Title: Streptomyces coelicolor nusG (Transcription termination/antitermination protein NusG) [P36266]

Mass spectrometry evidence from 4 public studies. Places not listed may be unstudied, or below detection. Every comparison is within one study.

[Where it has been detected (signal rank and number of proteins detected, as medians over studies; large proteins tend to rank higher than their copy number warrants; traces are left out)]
cultured cells	rank 230 of 1900 (4 studies, 200 to 420)

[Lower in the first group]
strain 2H1I vs wild type [Streptomyces coelicolor colonies grown on SFM agar]: 1.6x (n=3)
strain 9H1A vs wild type [Streptomyces coelicolor colonies grown on SFM agar]: 1.8x (n=3)